## KCTD15 – BTB/POZ domain-containing protein KCTD15 in Homo sapiens

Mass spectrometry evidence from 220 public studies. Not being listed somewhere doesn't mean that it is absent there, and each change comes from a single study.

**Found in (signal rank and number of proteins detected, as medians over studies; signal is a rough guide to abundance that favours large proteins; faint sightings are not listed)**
• iPSC-derived dopaminergic neurons: no. 500 of 8800 (1 study)
• pancreatic cancer cells: no. 1200 of 6300 (1 study)
• cancer cell lines: no. 1900 of 7300 (1 study)
• SK-MEL-147 cells: no. 2200 of 8000 (1 study)
• medulloblastoma tumor: no. 2500 of 8300 (1 study)
• LPS141 cells: no. 2500 of 8200 (1 study)
• 143B cells: no. 2000 of 4500 (1 study)
• Flp-In 293 cells: no. 2600 of 7700 (1 study)
• BLM cells: no. 2700 of 7700 (1 study)
• 2-cell embryo: no. 2400 of 6100 (1 study)
• germinal vesicle oocytes: no. 2500 of 6000 (1 study)
• melanoma cells: no. 2800 of 7400 (1 study)
• DAOY cells: no. 2800 of 7000 (1 study)
• cervical squamous cell carcinoma cells: no. 2700 of 6300 (1 study)
• NCI-H2030 cells: no. 3100 of 7900 (1 study)
• neural progenitor cells: no. 3100 of 7300 (3 studies, 1500 to 4700)
• embryoid bodies: no. 3100 of 7200 (1 study)
• neurons: no. 2800 of 5800 (1 study)
• A375 cells: no. 3000 of 6500 (8 studies, middle half 2500 to 3200)
• breast tumor: no. 2400 of 4100 (1 study)
• HEK293 Flp-In cells: no. 3400 of 8400 (1 study)
• mammary xenograft tumor (Homo sapiens with Mus musculus): no. 3500 of 8100 (1 study)
• medulloblastoma: no. 3400 of 7700 (2 studies, 2400 to 4400)
• MelJuSo cells: no. 3200 of 6700 (1 study)
• double-positive cells: no. 3000 of 5800 (1 study)
• glioblastoma cells: no. 2900 of 5400 (2 studies, 1900 to 3800)
• A549-ACE2 cells: no. 3000 of 5700 (2 studies, 2900 to 3000)
• HAP1 cells: no. 3300 of 7200 (7 studies, 1600 to 5800)
• telencephalic organoids: no. 3000 of 5900 (1 study)
• SK-MEL-239 cells: no. 2700 of 4700 (1 study)
• SH-SY5Y cells: no. 3400 of 7500 (10 studies, middle half 3000 to 3800)
• A549-ACE2 cells (Homo sapiens with Severe acute respiratory syndrome coronavirus 2): no. 3000 of 5700 (2 studies, 3000 to 3100)
• SK-MEL-28 cells: no. 4200 of 11000 (1 study)
• T47D cells: no. 2500 of 3800 (1 study)
• HEK293T cells: no. 3400 of 7000 (20 studies, middle half 2900 to 3800)
• embryonic stem cells: no. 3700 of 8100 (4 studies, 3000 to 6100)
• MEL202 R625G-DEG cells: no. 3700 of 7900 (1 study)
• A2780 cells: no. 3600 of 7600 (2 studies, 3300 to 3900)
• cardiac organoids: no. 3400 of 6600 (1 study)
• T-REx-293 cells: no. 3500 of 7100 (2 studies, 2900 to 4100)
• MD55A3 cells: no. 3600 of 7700 (1 study)
• blastocyst: no. 3200 of 5800 (1 study)
• NT2-D1 cells: no. 2900 of 5000 (1 study)
• 293T cells (Homo sapiens with Severe acute respiratory syndrome coronavirus 2): no. 3700 of 7600 (1 study)
• 293T cells: no. 3700 of 7600 (1 study)
• HEL cells: no. 3200 of 5500 (1 study)
• HT-1080 cells: no. 4100 of 8900 (1 study)
• NCI-H1568 cells: no. 3700 of 7200 (1 study)
• HEK293 cells: no. 3800 of 7200 (24 studies, middle half 3000 to 4300)
• HFFF-TERT fibroblasts (Homo sapiens with human cytomegalovirus): no. 3400 of 5800 (1 study)
• A549 cells: no. 3900 of 7400 (14 studies, middle half 2700 to 4100)
• Merkel cell carcinoma xenograft tumor (Homo sapiens with Mus musculus): no. 4700 of 11000 (1 study)
• K562 cells: no. 3900 of 7400 (6 studies, 600 to 5500)
• H9 embryonic stem cells: no. 3200 of 4600 (1 study)
• U2OS cells: no. 4100 of 7600 (5 studies, 2300 to 5100)
• induced pluripotent stem cells: no. 4200 of 7800 (8 studies, middle half 3800 to 4500)
• BT-474 cells: no. 3700 of 6100 (3 studies, 2600 to 5100)
• Huh7 cells (Homo sapiens with Severe acute respiratory syndrome coronavirus 2): no. 4100 of 7600 (1 study)
• HL-60 cells: no. 3600 of 5900 (1 study)
• SK-N-BE(2) cells: no. 3900 of 6800 (2 studies, 3600 to 4300)
• osteosarcoma cells: no. 4000 of 7100 (1 study)
• A549 cells (Homo sapiens with Influenza B virus): no. 3500 of 5300 (1 study)
• fibroblasts: no. 4100 of 7300 (1 study)
• MCF-7 cells: no. 4200 of 7400 (7 studies, 2900 to 5800)
• giant cell tumor of bone cells: no. 4100 of 7000 (1 study)
• fibroblasts (Homo sapiens with Murine respirovirus): no. 4100 of 7300 (1 study)
• COR-L24 cells: no. 4500 of 8500 (1 study)
• 22Rv1 cells: no. 4200 of 7300 (1 study)
• neural stem cells: no. 4500 of 8400 (2 studies, 4200 to 4700)
• A549-hACE2 cells (Homo sapiens with Severe acute respiratory syndrome coronavirus 2): no. 4000 of 6700 (1 study)
• AML cells: no. 3700 of 5700 (1 study)
• Mast97 cells: no. 4600 of 8700 (1 study)
• A549-hACE2 cells: no. 4000 of 6700 (1 study)
• Huh7 cells: no. 4700 of 9200 (2 studies, 4200 to 5300)
• H4 cells: no. 3500 of 5100 (1 study)
• RKO cells: no. 4200 of 7300 (2 studies, 3600 to 4800)
• HT-29 cells: no. 4300 of 7500 (1 study)
• KCNR cells: no. 4600 of 8700 (1 study)
• A549 cells (Homo sapiens with Influenza A virus): no. 4600 of 8600 (3 studies, 3100 to 4700)
• trophectoderm-like cells: no. 4600 of 8600 (1 study)
• cultured breast cell line: no. 4200 of 6900 (1 study)
• SW480 cells: no. 4600 of 8200 (2 studies, 4000 to 5100)
• skin tumor: no. 4200 of 6500 (1 study)
• WM239A cells: no. 4400 of 7200 (1 study)
• LNCaP AI cells: no. 4300 of 6700 (1 study)
• HCT116 cells: no. 4800 of 8400 (4 studies, 780 to 7000)
• GSC456 glioblastoma stem cells: no. 4400 of 7000 (1 study)
• MAST109 cells: no. 4900 of 8700 (1 study)
• urothelial cells (Homo sapiens with BK polyomavirus): no. 4600 of 7500 (1 study)
• urothelial cells: no. 4600 of 7500 (1 study)
• K029A cells: no. 4300 of 6600 (1 study)
• LNCaP cells: no. 5000 of 8800 (1 study)
• ovarian tumor: no. 5100 of 8900 (1 study)
• A-498 cells: no. 4600 of 7400 (1 study)
• Jurkat cells: no. 4500 of 7100 (2 studies, 4100 to 4900)
• Flp-In T-REx 293 cells: no. 4900 of 8300 (1 study)
• iPSC-derived midbrain progenitor cells: no. 4400 of 6700 (1 study)
• PC-3 cells: no. 4700 of 7600 (3 studies, 4100 to 5900)
• AsPC-1 cells: no. 4500 of 6700 (1 study)
• iPSC-derived cardiomyocytes: no. 4400 of 6500 (3 studies, 2300 to 5500)
• 1321N1 cells: no. 5700 of 11000 (1 study)
• QBI-293 cells: no. 4700 of 7000 (1 study)
• BE(2)-C cells: no. 4800 of 7400 (1 study)
• SK-MEL-2 cells: no. 4500 of 6600 (1 study)
• H460 cells: no. 4500 of 6500 (1 study)
• IMR-90 cells: no. 4900 of 7500 (1 study)
• iPSC-derived neuronal cells: no. 5000 of 7600 (1 study)
• cultured cancer cells: no. 5200 of 8300 (1 study)
• iPSC-derived cardiac cells: no. 4700 of 6800 (1 study)
• SaOS-2 cells: no. 4800 of 7000 (1 study)
• SW620 cells: no. 5100 of 7900 (1 study)
• induced neurons: no. 5100 of 7600 (1 study)
• foreskin fibroblasts: no. 5000 of 7200 (1 study)
• MDA-MB-468 cells: no. 6200 of 11000 (1 study)
• lentoid bodies: no. 5600 of 8700 (1 study)
• HepG2 cells: no. 5500 of 8200 (3 studies, 4000 to 6700)
• prostate cancer cells: no. 6200 of 9600 (1 study)
• PSN1 cells: no. 6100 of 8900 (1 study)

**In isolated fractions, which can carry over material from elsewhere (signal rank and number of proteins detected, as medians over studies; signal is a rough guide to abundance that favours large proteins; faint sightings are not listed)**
• HEK293F cells, nucleus: no. 1300 of 5100 (1 study)

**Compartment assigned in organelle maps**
• nucleus: U2OS cells, NCI-H1975 cells, NCI-H2009 cells, NCI-H727 cells
• nucleus/chromatin: U2OS cells

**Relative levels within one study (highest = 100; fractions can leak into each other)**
• skin cancer cell lines 100, ovary cancer cell lines 97, prostate cancer cell lines 88, breast cancer cell lines 85, down to large intestine cancer cell lines 36
• SK-BR-3 cells 100, LCC2 cells 69, HCC1569 cells 60, HCC70 cells 60, down to HCC1187 cells 41
• HCC1599 cells 100, MDA-MB-453 cells 80, SUM185PE cells 74, HCC2157 cells 63, down to MDA-MB-231 cells 40
• embryoid bodies 100, induced pluripotent stem cells 68, foreskin fibroblasts 39
• embryoid bodies 100, embryonic stem cells 70, foreskin fibroblasts 35
• NALM-16 cells 100, COG-LL-402h cells 87, 380 cells 81, MOLT-14 cells 73, down to MN-60 cells 12
• HEK293T cells 100, SK-N-AS cells 63, CAL-33 cells 47, Jurkat cells 13
• HuH-1 cells 100, Hep3B cells 78, SNU-182 cells 53, HepG2 cells 25, down to PLC/PRF/5 cells 10
• SK-MEL-147 cells 100, LPS141 cells 77, BLM cells 69, SK-MEL-2 cells 68, down to NCI-H1975 cells 13
• HuH-1 cells 100, Hep3B cells 77, SNU-182 cells 52, PH5CH-LTm cells 50, down to PLC/PRF/5 cells 10
• MOLM-16 cells 100, NOMO-1 cells 26, K562 cells 15

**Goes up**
• human clear cell renal cell carcinoma (ccRCC) cell line cells; STBD1 siRNA knockdown vs control siRNA: 2-fold (n=3)
• embryoid bodies differentiated from human hi12 iPSCs vs human hi12 induced pluripotent stem cells; embryoid bodies vs iPSCs: 1.4-fold (n=3)
• embryoid bodies differentiated from human HS980 embryonic stem cells vs human HS980 embryonic stem cells; embryoid body differentiation vs undifferentiated stem cells: 1.4-fold (n=3)
• laser-microdissected epithelial cells from human fallopian tube lesions and high-grade serous carcinoma; invasive carcinoma vs FOXJ1-negative epithelium: 2.1-fold (n=6)
• human Flp-In T-REx HEK293 cells inducibly expressing V5-FLAG-tagged GCase or empty vector; E326K GCase overexpression vs empty vector: 1.3-fold (n=2)
• human Flp-In T-REx HEK293 cells inducibly expressing V5-FLAG-tagged GCase or empty vector; L444P GCase overexpression vs empty vector: 1.4-fold (n=2)
• proliferative early-passage human IMR90 lung fibroblasts; serum starvation (0.01% FBS, 1 day) vs complete medium: 1.5-fold (n=3)
• H9 human embryonic stem cells differentiating into induced neurons by NGN2 induction; day 4 vs day 0 of neuronal differentiation: 1.4-fold (n=2)
• H9 human embryonic stem cells differentiating into induced neurons by NGN2 induction; day 6 vs day 0 of neuronal differentiation: 1.4-fold (n=2)
• human induced pluripotent stem cells 201B7 vs human dermal fibroblasts HDF1388 in culture; iPSC 201B7 vs parental dermal fibroblasts: quantified only in iPSC (n=3)
• human NGN3-inducible iPSC-derived neurons (NGN3m line) differentiated in culture; day 3 vs day 0 of doxycycline-induced NGN3 differentiation: 1.6-fold (n=3)
• early-stage non-small cell lung cancer tumours; squamous cell carcinoma vs adenocarcinoma: 2.2-fold (n=32)
• early-stage non-small cell lung cancer tumours; large cell neuroendocrine carcinoma vs adenocarcinoma: 1.7-fold (n=10)
• human PC3 prostate cancer cells vs human RWPE-1 benign prostate epithelial cells; PC3 prostate cancer cells vs benign RWPE-1 cells, both in MEM: 1.7-fold (n=3)
• human U937 promonocytic cells; DON vs untreated: 1.3-fold (n=3)

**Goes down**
• human A375 melanoma cells; riboflavin-deficient vs 1 µM riboflavin medium, 144 h: 1.5-fold (n=5)
• human A549 lung adenocarcinoma cells; bleomycin (60 ug/mL, 72 h) vs DMSO control: 2-fold (n=5)
• human BT474 breast cancer cells; 20 µM E2 vs untreated: 1.8-fold (n=4)
• human neural stem cells differentiated in culture for 14 days vs human neural stem cells in culture; 14 days of differentiation (PBS) vs undifferentiated: 1.7-fold (n=3)
• human HEK293 cells; AOX expression in COX6B1 knockout vs COX6B1 knockout: 1.5-fold (n=3)
• human HEK293T cells; cPDS vs untreated: 1.8-fold (n=5)
• NP-40-insoluble fraction of human IMR90 lung fibroblasts; replicative senescent vs proliferative: quantified only in Proliferative (n=4)
• NP-40-soluble fraction of human IMR90 lung fibroblasts; replicative senescent vs proliferative: quantified only in Proliferative (n=4)
• proliferative early-passage human IMR90 lung fibroblasts; DMAG-17 (3 days) vs untreated: 1.5-fold (n=3)
• human IMR90 lung fibroblasts; replicative senescent vs proliferative cells: 2.5-fold (n=4)
• human IMR90 lung fibroblasts; replicative senescence vs proliferative cells: quantified only in Proliferative (n=4)
• human IMR90 lung fibroblasts; replicative senescence vs proliferative, both treated with 8 uM Bortezomib for 4 h: 3.1-fold (n=4)
• human hiPSC-derived Ngn2-induced neurons vs human hiPSCs; Ngn2-induced neurons (18 days) vs hiPSCs: 2.6-fold (n=2)
• human iPSC-derived cells carrying doxycycline-inducible NGN2, cultured feeder-free; day 7 of neuronal induction vs undifferentiated iPSCs: 1.8-fold (n=3)
• human iPSC-derived cells carrying doxycycline-inducible NGN2, cultured feeder-free; day 14 of neuronal induction vs undifferentiated iPSCs: 1.5-fold (n=3)
• human iPSC-derived cardiomyocytes; day 60 vs day 5 of maturation, wild type: quantified only in WT day 5 (n=3)
• human iPSC-derived cardiomyocytes; day 60 vs day 5 of maturation, cTnC D65A mutant: 14-fold (n=3)
• human induced pluripotent stem cells differentiated into keratinocytes in culture; day 17 of differentiation vs day 0: 1.7-fold (n=5)
• human NGN3-inducible iPSC-derived neurons (NGN3m line) differentiated in culture; day 5 vs day 3 of doxycycline-induced NGN3 differentiation: 1.7-fold (n=3)
• human Ff-I01 iPSCs differentiated into hepatocyte-like cells in 2D culture; day 9 of differentiation vs day 0 iPSCs: 1.4-fold (n=3)
• human Ff-I01 iPSCs differentiated into hepatocyte-like cells in 2D culture; day 11 of differentiation vs day 0 iPSCs: 1.7-fold (n=3)
• human Ff-I01 iPSCs differentiated into hepatocyte-like cells in 2D culture; day 13 of differentiation vs day 0 iPSCs: 2.2-fold (n=3)
• human Ff-I01 iPSCs differentiated into hepatocyte-like cells in 2D culture; day 17 of differentiation vs day 0 iPSCs: 9.3-fold (n=2)
• human Ff-I01 iPSCs differentiated into hepatocyte-like cells in 2D culture; day 21 of differentiation vs day 0 iPSCs: 7.9-fold (n=3)
• human LNCaP cells grown in charcoal-stripped serum medium; 10 nM R1881 vs ethanol vehicle: 1.8-fold (n=3)
• human LNCaP cells; compound T (48 h) vs DMSO: 2.1-fold (n=3)
• human MCF10A cells; TGF-β1 (10 days) vs untreated: 1.5-fold (n=2)
• human MCF-7 breast cancer cells FACS-sorted from 3D spheroids; co-culture with neural progenitor cells vs spheroids alone: 1.7-fold (n=4)
• human MCF7 breast cancer cells; tamoxifen-resistant (TAMR) vs parental, both serum-starved and unstimulated: 3.6-fold (n=3)
• human MCF7 breast cancer cells; long-term estrogen-deprived (LTED) cells in their own estrogen-free medium vs parental cells in normal medium: 1.8-fold (n=3)
• human MCF7 breast cancer cells; tamoxifen-resistant (TAMR) cells with 4-hydroxytamoxifen vs parental cells in normal medium: 2.4-fold (n=3)
• human MOLM-14 acute myeloid leukemia cells; crenolanib plus HPI-1 combination vs DMSO control: 1.4-fold (n=3)
• human OPM2 multiple myeloma cells; 3 nM carfilzomib (16 h) vs DMSO: 1.3-fold (n=3)
• human pancreatic ductal adenocarcinoma cells; JWJ-01-306 (5 days) vs DMSO: 1.6-fold (n=3)
• pancreatic cells differentiated in vitro from human embryonic stem cell line HUES8; day 59 duct-like organoids vs day 13 pancreatic progenitors: 2.4-fold (n=3)
• human PC3 cells; compound T (48 h) vs DMSO: 2.5-fold (n=3)
• human SH-SY5Y neuroblastoma cells; FT671 vs DMSO, undifferentiated: 1.6-fold (n=3)
• human SH-SY5Y neuroblastoma cells; retinoic acid in 10% FBS for 6 days vs undifferentiated: 2.5-fold (n=3)
• human SH-SY5Y neuroblastoma cells; retinoic acid then retinoic acid plus TPA in 10% FBS for 6 days vs undifferentiated: 2.6-fold (n=3)
• human SH-SY5Y neuroblastoma cells; retinoic acid then retinoic acid plus TPA in 3% FBS for 6 days vs undifferentiated: 1.9-fold (n=3)
• human SH-SY5Y neuroblastoma cells; differentiation for 10 days vs undifferentiated, wild type: 1.8-fold (n=3)
• human SW620 colorectal adenocarcinoma cells vs human SW480 colorectal adenocarcinoma cells; SW620 vs SW480 cells: 2.2-fold (n=3)

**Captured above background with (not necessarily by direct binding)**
• anti-GFP pull-downs from human HEK293 cells; GFP-NRBP1 pull-down vs wild-type cells (no GFP), untreated: 2.4-fold (n=5, technical repeats)
• anti-GFP pull-downs from human HEK293 cells; GFP-NRBP1 pull-down vs wild-type cells (no GFP), both treated with 0.5 M sorbitol for 30 min: 2.3-fold (n=5, technical repeats)
• GFP-Trap pull-downs from human HEK293 cells overexpressing EGFP-tagged constructs; EGFP-MAST1 truncation mast27 pull-down vs EGFP alone: 19-fold (n=3)
• GFP-Trap pull-downs from human HEK293 cells overexpressing EGFP-tagged constructs; EGFP-MAST1 truncation mast116 pull-down vs EGFP alone: 26-fold (n=3)
• GFP-Trap pull-downs from human HEK293 cells overexpressing EGFP-tagged constructs; EGFP-MAST1 truncation mast168 pull-down vs EGFP alone: 30-fold (n=3)
• streptavidin pull-downs from human HEK293T (Flp-In T-REx 293) cells with tetracycline-induced expression of the biotin ligase BirA*, grown with biotin; PSMA4-BirA* pull-down vs BirA* alone: 25-fold (n=4)
• streptavidin pull-downs from human HEK293T (Flp-In T-REx 293) cells with tetracycline-induced expression of the biotin ligase BirA*, grown with biotin; PSMC2-BirA* pull-down vs BirA* alone: 97-fold (n=4)
• RIME pull-downs from human MCF-7 cells; TRIM24 pull-down vs IgG: quantified only in MCF-7 TRIM24 (n=4)

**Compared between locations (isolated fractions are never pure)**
• Homo sapiens; foreskin fibroblasts vs HS980 embryonic stem cells: 2-fold lower (n=3)
• Homo sapiens HEK293F cells; nuclear fraction vs cytoplasmic fraction: 3.5-fold higher (n=4)
• Homo sapiens; hSYN1::dTomato+ neurons vs SOX2::EGFP+ progenitors at day 60: 1.5-fold lower (n=3)
• Homo sapiens; hSYN1::dTomato+ neurons vs SOX2::EGFP+ progenitors at day 90: 1.7-fold lower (n=3)
• Homo sapiens; hSYN1::dTomato+ neurons vs SOX2::EGFP+ progenitors at day 120: 1.5-fold lower (n=3)

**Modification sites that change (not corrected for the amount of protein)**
• S35 phosphorylation (Q96SI1): human cardiac myocytes (HCM) in culture; 10% serum (10 min) vs untreated: 2.5-fold lower (n=4)
• S35 phosphorylation (Q96SI1): human MCF7 breast cancer cells; tamoxifen-resistant (TAMR) vs parental, both serum-starved and unstimulated: 5.3-fold lower (n=3)
• S35 phosphorylation (Q96SI1): human pluripotent stem cells differentiating into cerebral organoids; 1 day vs 0 min of differentiation: 1.3-fold higher (n=4)
• S35 phosphorylation (Q96SI1): human pluripotent stem cells differentiating into cerebral organoids; 8 days vs 0 min of differentiation: 1.5-fold higher (n=4)
• S35 phosphorylation (Q96SI1): human U251 glioblastoma cells; 10 µM ALGERNON (72 h) vs untreated: 2.2-fold higher (n=4)
• S38 phosphorylation (Q96SI1): human cardiac myocytes (HCM) in culture; 10% serum (10 min) vs untreated: 1.9-fold lower (n=4)
• S38 phosphorylation (Q96SI1): human MCF7 breast cancer cells; tamoxifen-resistant (TAMR) vs parental, both serum-starved and unstimulated: 5.3-fold lower (n=3)
• S38 phosphorylation (Q96SI1): human ML-1 cells; 10% serum (10 min) vs untreated: 2-fold lower (n=4)
• S38 phosphorylation (Q96SI1): human pluripotent stem cells differentiating into cerebral organoids; 8 days vs 0 min of differentiation: 1.5-fold higher (n=4)